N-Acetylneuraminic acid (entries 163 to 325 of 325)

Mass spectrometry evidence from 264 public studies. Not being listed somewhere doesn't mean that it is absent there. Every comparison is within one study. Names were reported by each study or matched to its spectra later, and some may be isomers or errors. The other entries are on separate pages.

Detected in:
  duodenum (Mus musculus) — 1 study
  colon (Mus musculus) — 1 study
  skeletal muscle (tibialis anterior) (Mus musculus) — 1 study
  skeletal muscle (upper arm) (Mus musculus) — 1 study
  4T1 cells (Mus musculus) — 1 study
  cecum (Mus musculus with Escherichia coli) — 1 study
  tumor-infiltrating neutrophils (Mus musculus) — 1 study
  cerebrospinal fluid (Mus musculus) — 1 study
  intestinal epithelial cells (Mus musculus) — 1 study
  Fh1fl/fl cells (Mus musculus) — 1 study
  Fh1-/- cells (Mus musculus) — 1 study
  kidney epithelial cells (Mus musculus) — 1 study
  mesenchymal stem cells (Mus musculus) — 1 study
  spleen B cells (Mus musculus) — 1 study
  macrophages (Mus musculus) — 1 study
  blood CD8+ T cells (Mus musculus) — 1 study
  cecal contents (Mus musculus with Eggerthella lenta) — 1 study
  large intestine contents (Mus musculus) — 1 study
  large intestine contents (Mus musculus with Eggerthella lenta) — 1 study
  small intestine contents (Mus musculus with Eggerthella lenta) — 1 study
  cultured kidney cells (Mus musculus) — 1 study
  small intestine (Mus musculus) — 1 study
  colon mucosa (Mus musculus) — 1 study
  extraocular muscle (Mus musculus) — 1 study
  quadriceps muscle (Mus musculus) — 1 study
  CAR-T cells (Mus musculus) — 1 study
  cortex (Mus musculus) — 1 study
  stomach contents (Mus musculus) — 1 study
  proximal small intestine contents (Mus musculus) — 1 study
  mid small intestine contents (Mus musculus) — 1 study
  distal small intestine contents (Mus musculus) — 1 study
  amygdala (Mus musculus) — 1 study
  feces (Mus musculus with Limosilactobacillus reuteri) — 1 study
  bone marrow-derived macrophages (Mus musculus with Escherichia coli) — 1 study
  Pfa1 cells (Mus musculus) — 1 study
  extensor digitorum longus muscle (Mus musculus) — 1 study
  soleus muscle (Mus musculus) — 1 study
  lung tumor-derived cell lines (Mus musculus) — 1 study
  MPNST cell lines (Mus musculus) — 1 study
  3T3-L1 cells (Mus musculus) — 1 study
  HY15549 cells (Mus musculus) — 1 study
  small cell lung cancer cells (Mus musculus) — 1 study
  skeletal muscle (Oryctolagus cuniculus) — 1 study
  hypothalamus (Rattus norvegicus) — 1 study
  amniotic fluid (Rattus norvegicus) — 1 study
  gastrocnemius muscle (Rattus norvegicus) — 1 study
  kidney (Rattus norvegicus) — 1 study
  white adipose tissue (Rattus norvegicus) — 1 study
  lung (Rattus norvegicus) — 1 study
  cerebrospinal fluid (Rattus norvegicus) — 1 study
  cerebral cortex (Rattus norvegicus) — 1 study
  right atrium (Rattus norvegicus) — 1 study
  INS-1 832/13 cells (Rattus norvegicus) — 1 study
  blood plasma (Sorex araneus) — 1 study
  blood plasma (Tamiasciurus hudsonicus) — 1 study
  venom (Vipera) — 1 study
  tadpole (Xenopus tropicalis) — 1 study
  tail (Xenopus tropicalis) — 1 study
  whole tadpole (Xenopus tropicalis) — 1 study
  small intestine contents (microbial community with Mus musculus) — 1 study
  dental plaque (microbial community with Homo sapiens) — 1 study
  feces (microbial community with Mus musculus) — 1 study

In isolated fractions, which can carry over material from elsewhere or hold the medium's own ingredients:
  cultured cells, ethyl acetate extract of culture broth (Escherichia coli) — 1 study
  BeWo cells, culture medium (Homo sapiens) — 1 study
  induced neural stem cells, culture medium (Homo sapiens) — 1 study
  culture medium (Homo sapiens) — 1 study
  erythrocyte culture medium, culture medium (Homo sapiens) — 1 study
  erythrocyte culture medium, culture medium (Homo sapiens with Babesia divergens) — 1 study
  lymphoblastoid cell lines, culture medium (Homo sapiens) — 1 study
  neural progenitor cells, culture medium (Homo sapiens) — 1 study
  heart interstitial fluid, interstitial fluid (Mus musculus) — 1 study
  kidney interstitial fluid, interstitial fluid (Mus musculus) — 1 study
  liver interstitial fluid, interstitial fluid (Mus musculus) — 1 study
  lung interstitial fluid, interstitial fluid (Mus musculus) — 1 study
  mesenchymal stem cells, cytosol (Mus musculus) — 1 study
  mesenchymal stem cells, mitochondria (Mus musculus) — 1 study
  reactor water, culture medium (microbial community) — 1 study

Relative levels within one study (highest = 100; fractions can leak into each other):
  Mus musculus: basal ganglia 100, cerebral cortex 94, hippocampus 92, olfactory bulb 83, down to medulla 1
  Mus musculus: lung 100, liver 79, kidney 24, heart 9
  Mus musculus: liver interstitial fluid interstitial fluid 100, lung interstitial fluid interstitial fluid 54, kidney interstitial fluid interstitial fluid 31, heart interstitial fluid interstitial fluid 10

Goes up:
  antimycin and myxothiazol (24 h) vs ethanol vehicle, in wild-type cells, in human 143B osteosarcoma cells: 7.6-fold (n=3)
  786-M1A ccRCC cells vs HK2 renal epithelial cells, in human 786-M1A clear cell renal carcinoma metastatic cells cultured in Plasmax with 2.5% FBS vs human HK2 renal proximal tubule epithelial cells cultured in Plasmax with 2.5% FBS: 2.6-fold (n=12)
  786-M2A ccRCC cells vs HK2 renal epithelial cells, in human 786-M2A clear cell renal carcinoma metastatic cells cultured in Plasmax with 2.5% FBS vs human HK2 renal proximal tubule epithelial cells cultured in Plasmax with 2.5% FBS: 2-fold (n=12)
  786-O ccRCC cells vs HK2 renal epithelial cells, in human 786-O clear cell renal carcinoma cells cultured in Plasmax with 2.5% FBS vs human HK2 renal proximal tubule epithelial cells cultured in Plasmax with 2.5% FBS: 2.1-fold (n=12)
  later progression to active TB vs remaining healthy, samples 6 months after exposure, in plasma of HIV-negative adult and adolescent household contacts of tuberculosis patients from African study sites: 1.5-fold (n=26)
  bacteremia without sepsis vs ambulatory controls, in plasma from adult humans: 1.6-fold (n=18)
  cecal ligation and puncture vs sham surgery, both gavaged with 13C-serine, in serum of adult mice after cecal ligation and puncture vs serum of adult mice after sham surgery: 650-fold (n=4)
  cachectic vs non-cachectic C26 tumor, both on isocaloric feeding, in serum of adult male CD2F1 mice bearing C26 colon carcinoma tumors: 1.5-fold (n=10)
  JX06 vs no JX06, both LPS-primed and ATP-stimulated, in bone marrow-derived macrophages from mice, cultured with L929-conditioned medium: 1.5-fold (n=4)
  Fbxo7 LacZ/LacZ mutant vs wild type, both activated for 48 h, in CD4+ T cells isolated from spleens of Fbxo7 LacZ mice and activated in culture with anti-CD3 and anti-CD28: 1.7-fold (n=6)
  Bacteroides thetaiotaomicron mono-colonization vs germ-free, in cecal contents of adult male Swiss Webster mice: 5.7-fold (n=4)
  amoxicillin vs vehicle, in luminal contents of the cecum of C57BL/6 mice: 11-fold (n=6)
  fiber-rich diet vs fiber-free diet, in cecal contents of specific-pathogen-free female BALB/c mice: 4.8-fold (n=4)
  amoxicillin vs vehicle, in luminal contents of the colon of C57BL/6 mice: 3-fold (n=5)
  amoxicillin vs vehicle, in luminal contents of the distal small intestine of C57BL/6 mice: 8.1-fold (n=6)
  Bacteroides thetaiotaomicron mono-colonization vs germ-free, in feces of adult male Swiss Webster mice: 6.2-fold (n=4)
  Crohn's disease vs healthy controls, in human feces: 2.4-fold (n=27)
  Fh1 knockout vs Fh1fl/fl, both with non-targeting siRNA, in mouse Fh1-/- kidney-derived cell clones CL1 and CL19 vs mouse Fh1fl/fl kidney-derived cells: 2.7-fold (n=5)
  KPC tumor-bearing vs saline control, young mice, in gastrocnemius muscle of young (8-week-old) male mice: 1.6-fold (n=5)
  20 mM N-methyl-arginine vs PBS vehicle, in sgTomato control cells, in human HEK293 cells grown in DMEM with 10% dialyzed FBS: 3.9-fold (n=3)
  20 mM N-methyl-arginine vs PBS vehicle, in ALDH7A1 knockout cells, in human HEK293 cells grown in DMEM with 10% dialyzed FBS: 3.4-fold (n=3)
  BAY 2402234 vs DMSO, in empty-vector cells, in human HOG oligodendroglioma cells expressing empty vector: 14-fold (n=8)
  BAY 2402234 vs DMSO, in IDH1 R132H cells, in human HOG oligodendroglioma cells expressing IDH1 R132H: 8.7-fold (n=8)
  SNAT2 knockout (no doxycycline) vs SNAT2 re-expressed (doxycycline), in mouse HY15549 iSNAT2 KPC pancreatic cancer cells (endogenous Slc38a2 deleted, dox-inducible human SLC38A2): 3.9-fold (n=5)
  fragile X syndrome vs isogenic control, in human iPSC-derived forebrain excitatory neurons after 4 weeks of maturation: 2.2-fold (n=3)
  prenatal rapamycin vs vehicle in Tsc1 knockout, in kidneys of newborn (P0) mice: 2.2-fold (n=5)
  beta-thalassemia model vs wild type, in liver of aged mice vs liver of aged C57BL/6 mice: 1.5-fold (n=9)
  MITOx30 (25 µM, 12 h) vs vehicle, in human NCI/ADR-RES cancer cells: 2.7-fold (n=4)
  4 °C with agitation vs 22 °C with agitation, day 7 of storage, in donated human platelet concentrates in plasma: 1.9-fold (n=8)
  4 °C with agitation vs 22 °C with agitation, day 14 of storage, in donated human platelet concentrates in plasma: 2.3-fold (n=8)
  4 °C without agitation vs 22 °C with agitation, day 7 of storage, in donated human platelet concentrates in plasma: 2-fold (n=8)
  4 °C without agitation vs 22 °C with agitation, day 14 of storage, in donated human platelet concentrates in plasma: 2.2-fold (n=8)
  Tug1 knockdown vs pLKO control, in differentiated mouse podocyte cell line cells: 2.8-fold (n=3)
  42 days of cold storage vs 1 day, in leukodepleted packed red blood cells from healthy adult donors in ACD-A/AS-3 additive solution, cold-stored: 2.7-fold (n=6)
  7 days of cold storage vs 1 day, in leukodepleted packed red blood cells from healthy adult donors in ACD-A/AS-3 additive solution, cold-stored: 1.7-fold (n=6)
  SC144 vs vehicle, both in monocrotaline rats, in right ventricular free wall of adult male rats: 1.9-fold (n=10)
  7 Gy irradiation vs not irradiated, both saline-infused, in spleen of mice: 1.9-fold (n=4)
  8 Gy irradiation vs not irradiated, both saline-infused, in spleen of mice: 1.9-fold (n=4)
  9 Gy irradiation vs not irradiated, both saline-infused, in spleen of mice: 2-fold (n=4)
  10 Gy irradiation vs not irradiated, both saline-infused, in spleen of mice: 2-fold (n=4); this study has 3 more such comparisons
  Berkeley sickle cell disease model vs wild type, in spleen of aged C57BL/6 mice: 1.9-fold (n=8)
  HbbTh3/+ beta-thalassemia model vs wild type, in spleen of aged C57BL/6 mice: 1.9-fold (n=9)

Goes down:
  MDI differentiation day 2 vs undifferentiated, in mouse 3T3-L1 cells: 2.6-fold (n=3)
  MDI differentiation day 4 vs undifferentiated, in mouse 3T3-L1 cells: 1.5-fold (n=3)
  dimethyl-α-KG vs none, Idh3b siRNA, day 7 of differentiation, in mouse 3T3-L1 cells: 2.2-fold (n=3)
  vemurafenib-resistant vs parental, in human A375 melanoma cells: 13-fold (n=4)
  ranolazine vs no ranolazine in vemurafenib-resistant cells, in human A375 melanoma cells: 2.5-fold (n=4)
  LPS priming and ATP stimulation vs untreated, in bone marrow-derived macrophages from mice, cultured with L929-conditioned medium: 6.2-fold (n=4)
  killed Citrobacter rodentium (4 h) vs untreated, in bone marrow-derived macrophages from mice: 1.5-fold (n=4)
  killed Pseudomonas aeruginosa (4 h) vs untreated, in bone marrow-derived macrophages from mice: 1.8-fold (n=4)
  24 h after C. difficile challenge vs before challenge, in cecal content of cefoperazone-treated adult C57BL/6 mice: 3.9-fold (n=7)
  30 h after C. difficile challenge vs before challenge, in cecal content of cefoperazone-treated adult C57BL/6 mice: 4-fold (n=7)
  conventional microbiota vs germ-free, in cecal contents of adult male Swiss Webster mice: 3-fold (n=3)
  fiber-rich vs fiber-free diet, both germ-free, in cecal contents of germ-free BALB/c mice: 8.2-fold (n=4)
  fiber-rich vs fiber-free diet, both colonized with 14SM, in cecal contents of BALB/c mice colonized with a 14-member synthetic human gut microbiota: 1.6-fold (n=4)
  14SM colonization vs germ-free, both on fiber-free diet, in cecal contents of BALB/c mice colonized with a 14-member synthetic human gut microbiota vs cecal contents of germ-free BALB/c mice: 26-fold (n=4)
  14SM colonization vs germ-free, both on fiber-rich diet, in cecal contents of BALB/c mice colonized with a 14-member synthetic human gut microbiota vs cecal contents of germ-free BALB/c mice: 5-fold (n=4)
  post-stroke depression model vs sham operation, in brain cortex of rats: 1.7-fold (n=6)
  conventional microbiota vs germ-free, in feces of adult male Swiss Webster mice: 3.3-fold (n=3)
  Dars2 knockout vs control, both Dars2 fl/fl mice given tamoxifen, in intestinal epithelial cells from the proximal small intestine of adult Dars2 fl/fl mice: 5-fold (n=8)
  nephron progenitor Tsc1 knockout vs wild type, both vehicle, in kidneys of newborn (P0) mice: 3.6-fold (n=7)
  ndufs2-/- vs wild type, in whole 7-day-old zebrafish larvae: 2.8-fold (n=3)
  high-fat diet vs chow diet, in liver of adult male C57BL/6 mice: 1.8-fold (n=4)
  high-fat diet with 1.5% BHA vs high-fat diet alone, in liver of adult male and female C57BL/6J mice: 2.6-fold (n=14)
  hyperoxia (>95% O2) vs room air, saline-treated, in lungs of adult female C57BL/6 mice: 2.1-fold (n=3)
  hyperoxia (>95% O2) vs room air, saline-treated, in lungs of adult male C57BL/6 mice: 2-fold (n=3)
  hyperoxia (>95% O2) vs room air, saline-treated, in lungs of adult female C3H/HeN mice: 1.9-fold (n=3)
  squamous cell carcinoma vs adenocarcinoma, in resected lung tumours from patients with lung cancer: 2.1-fold (n=16)
  tamoxifen-induced GPX4 knockout (48 h) vs untreated, in culture medium of Pfa1 mouse embryonic fibroblast cells: 4-fold (n=5)
  8 Gy irradiation vs not irradiated, after saline infusion, in red blood cells of mice: 1.8-fold (n=4)
  9 Gy irradiation vs not irradiated, after saline infusion, in red blood cells of mice: 2.1-fold (n=4)
  9 Gy irradiation vs not irradiated, after iron dextran infusion, in red blood cells of mice: 1.9-fold (n=5)
  25 min ischemia with 30 min reperfusion vs non-ischemic control, in right atrial tissue of ex vivo Langendorff-perfused rat hearts: 1.6-fold (n=3)
  monocrotaline with vehicle vs control, in right ventricular free wall of adult male rats: 2.3-fold (n=10)
  conventional microbiota vs germ-free, in urine of adult male Swiss Webster mice: 3.3-fold (n=3)

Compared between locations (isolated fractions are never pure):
  cerebellum vs cerebral cortex, both 16 weeks old, in Mus musculus: 1.5-fold lower (n=16)
  cerebellum vs cerebral cortex, in brain regions of 92-week-old wild-type C57BL/6N mice: 20-fold lower (n=16)
  kidney vs heart, in Mus musculus: 1.8-fold higher (n=8)
  kidney vs heart interstitial fluid, in Mus musculus interstitial fluid: 2.1-fold higher (n=8)
  liver vs heart, in Mus musculus: 7.1-fold higher (n=8)
  liver vs heart interstitial fluid, in Mus musculus interstitial fluid: 6.4-fold higher (n=8)
  lung vs heart, in Mus musculus: 10-fold higher (n=7)
  lung vs heart interstitial fluid, in Mus musculus interstitial fluid: 6.4-fold higher (n=8)